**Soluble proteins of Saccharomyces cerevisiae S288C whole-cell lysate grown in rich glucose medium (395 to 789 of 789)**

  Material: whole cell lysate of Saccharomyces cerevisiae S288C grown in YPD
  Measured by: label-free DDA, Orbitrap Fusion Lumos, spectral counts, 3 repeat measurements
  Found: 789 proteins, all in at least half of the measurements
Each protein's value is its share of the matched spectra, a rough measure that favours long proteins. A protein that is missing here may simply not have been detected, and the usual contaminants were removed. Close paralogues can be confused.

rank	gene name	amount (ppm)
395	BNA1	440
396	CCT7	430
397	PGM2	430
398	TDA3	430
399	CDC3	430
400	MET22	420
401	YPR1	420
402	NAT1	420
403	LYS9	420
404	SLA1	410
405	AIP1	410
406	LYS4	410
407	YNL134C	410
408	IDH2	410
409	ARP3	410
410	RPL21A/RPL21B	410
411	HHF1	410
412	RPB2	410
413	PRD1	410
414	HAM1	410
415	HTA2/HTA1	410
416	RSP5	410
417	HOM2	410
418	HCR1	400
419	MAP1	400
420	TUB1	400
421	GCN20	400
422	SEC7	400
423	NTF2	390
424	TUP1	390
425	GSP1	390
426	HYR1	390
427	HMF1	390
428	LSC1	380
429	LSB3	380
430	SOL3	380
431	RNR1	380
432	HSP12	380
433	RPL16A	370
434	GRX1	370
435	YNK1	370
436	UBC1	370
437	GDI1	370
438	CAR1	370
439	RPN7	370
440	CYC8	360
441	NP_012480.1	360
442	GCS1	360
443	BAT1	360
444	TPM2	360
445	SMT3	360
446	TMA108	360
447	SEC23	360
448	NP_013790.1	350
449	RPL33A	350
450	YKT6	350
451	TUM1	350
452	ABP140	350
453	CCT2	350
454	PDA1	350
455	PBP1	350
456	FSH1	350
457	YLR257W	340
458	FPR3	340
459	ARP2	340
460	NOP2	340
461	ANB1	340
462	RVB1	340
463	RPL24A	340
464	RPA190	340
465	PAA1	340
466	GGA2	340
467	CAJ1	330
468	QRI1	330
469	CCS1	320
470	SPA2	320
471	NPL3	320
472	ADE2	320
473	NSP1	320
474	CAP2	320
475	NCP1	320
476	ESS1	320
477	CLC1	310
478	RPL6A	310
479	GPH1	310
480	SCD6	310
481	ATP1	310
482	YNL208W	310
483	YBR085C-A	310
484	GPD1	310
485	NSR1	310
486	PRE9	310
487	PRP43	310
488	DBP5	300
489	RIB4	300
490	AMD1	300
491	NHP6A	300
492	PBI2	300
493	RPT1	300
494	LSP1	300
495	RPN1	290
496	SEC4	290
497	UBC9	290
498	DDR48	290
499	VIP1	290
500	MMS2	290
501	MBF1	290
502	GCV1	290
503	ARC15	290
504	ARO3	290
505	KGD1	290
506	YKE2	290
507	CBF5	280
508	GPP2	280
509	SNU13	280
510	TOM70	280
511	RPL39	280
512	TPS3	280
513	SEC13	270
514	PRS5	270
515	MCA1	270
516	NP_013632.1	270
517	URA5	270
518	FCY1	260
519	IDH1	260
520	ARO7	260
521	AKL1	260
522	PRE5	260
523	TIF35	260
524	ADH6	260
525	KGD2	260
526	MLC1	260
527	SAM4	260
528	ARF2	260
529	CCT4	260
530	MCK1	250
531	MRT4	250
532	SEC24	250
533	GPD2	250
534	YHI9	250
535	IMD2	250
536	ETR1	250
537	NOP12	250
538	YPR148C	240
539	NHP2	240
540	PAN5	240
541	VPH1	240
542	ILV6	240
543	LYS12	240
544	HEK2	240
545	CCT5	240
546	ZPR1	240
547	ARG1	240
548	AHA1	240
549	ASP1	240
550	YAR1	230
551	RPL6B	230
552	CCT6	230
553	FUR1	230
554	RPT5	230
555	SEC17	220
556	YMR099C	220
557	BCY1	220
558	PHO88	220
559	RPL14A	220
560	VTC3	220
561	PGM1	220
562	NPT1	220
563	SUP45	220
564	ADE8	220
565	NP_015099.1	220
566	RPC40	220
567	YKL033W-A	210
568	RBL2	210
569	PDX1	210
570	CMD1	210
571	HOM3	210
572	LAP2	210
573	TIF11	210
574	GSH2	210
575	RLI1	210
576	RPN2	210
577	ARA1	210
578	TSL1	200
579	GRE3	200
580	ARG4	200
581	ERG1	200
582	RPT3	200
583	TIF6	200
584	EBP2	200
585	YFR006W	200
586	RPL33B	200
587	ECM33	200
588	YRA1	200
589	NPA3	200
590	RPN11	200
591	BRE5	190
592	SCW4	190
593	LSG1	190
594	YKR018C	190
595	LTP1	190
596	HTB2/HTB1	190
597	PSE1	190
598	CRM1	190
599	NP_014024.1	190
600	ACO2	190
601	SER3	190
602	VMA8	190
603	NIT3	180
604	SAR1	180
605	SER33	180
606	SUI2	180
607	SFM1	180
608	NP_011272.1	180
609	ARO9	170
610	TCB3	170
611	CHS5	170
612	END3	170
613	EAP1	170
614	RNA1	170
615	PUP2	170
616	RIB3	170
617	AIM9	170
618	RET2	170
619	GRH1	170
620	SSA4	170
621	GAR1	170
622	UBP3	170
623	ENT3	170
624	FAA4	170
625	RAP1	170
626	PHO3	170
627	MLF3	160
628	DCS1	160
629	SKP1	160
630	YBL036C	160
631	SVL3	160
632	ALT1	160
633	RRB1	160
634	BUG1	160
635	PWP1	160
636	YPK1	160
637	YPT52	160
638	AAH1	160
639	VRP1	150
640	NET1	150
641	PRO1	150
642	AIM45	150
643	FPR4	150
644	HSP78	150
645	HCH1	150
646	TPS2	150
647	NP_012301.3	150
648	SUB1	150
649	RPS25A/RPS25B	150
650	NUM1	150
651	CBF1	150
652	DIG1	150
653	BNA6	150
654	YBR053C	150
655	NP_014291.1	150
656	MDG1	150
657	RPB5	150
658	ECM16	150
659	IKI3	150
660	TMA46	150
661	ENP1	140
662	YCK2	140
663	TFG1	140
664	HOG1	140
665	GDH1	140
666	PYC1	140
667	CPS1	140
668	LAP3	140
669	GLC8	140
670	FPR2	140
671	CPR3	140
672	NP_061494.3	140
673	ISN1	140
674	RPN8	140
675	RPA49	140
676	MTR4	130
677	SHS1	130
678	COX4	130
679	CUB1	130
680	RPC19	130
681	UGA1	130
682	POB3	130
683	TIF4632	130
684	ENT2	120
685	RPB4	120
686	YRB2	120
687	RDL2	120
688	MDN1	120
689	TPA1	120
690	YJL068C	120
691	EMI2	120
692	PRE6	120
693	ERV29	120
694	RNQ1	120
695	ALD5	120
696	TRP3	120
697	TY1B-BL/TY1B-MR1	120
698	CCW14	120
699	YJR142W	120
700	PRE8	120
701	TRM1	110
702	RPE1	110
703	PSP2	110
704	ERB1	110
705	RPN12	110
706	PRX1	110
707	CIT1	110
708	SYP1	110
709	RCK2	110
710	CDC39	110
711	TWF1	110
712	NP_011083.3	110
713	MYO2	110
714	TFS1	110
715	LYS1	110
716	PPT1	110
717	LYS21	110
718	RPT4	110
719	HIS5	110
720	YSC84	110
721	TMA22	100
722	NIP1	100
723	KRE33	100
724	CWP1	100
725	HEM15	100
726	RPB3	100
727	SRP68	100
728	GAS1	100
729	RQC2	100
730	KRE2	100
731	PDC5	100
732	DDP1	100
733	SFA1	100
734	CAP1	99
735	GDH2	99
736	GRX2	99
737	RPT2	99
738	DRE2	99
739	RPA43	99
740	MAK21	99
741	MTC1	99
742	UTR4	99
743	NAT5	99
744	YOL057W	98
745	RPS26B/RPS26A	92
746	TMA17	91
747	RPL42B	91
748	YPR172W	91
749	NTH1	91
750	NOP7	88
751	ATX1	88
752	NOG1	87
753	RSC8	87
754	TAN1	87
755	ARI1	87
756	INP53	87
757	HIS1	87
758	SBA1	87
759	ABF1	87
760	MDY2	86
761	YMR027W	86
762	RVS161	86
763	DHH1	86
764	RPO26	86
765	SPN1	86
766	MYO3	80
767	ABF2	80
768	EXG1	79
769	BNA5	75
770	CIC1	74
771	RPP1A	74
772	GLO2	74
773	RFA3	74
774	HEM3	67
775	PUS7	67
776	REB1	67
777	SSE2	67
778	SKI2	67
779	LEO1	66
780	PUF3	66
781	SDS22	62
782	PRS1	62
783	GNA1	62
784	HEM2	62
785	RPS30A	62
786	TOP2	62
787	RPT6	49
788	UBP6	49
789	MIS1	37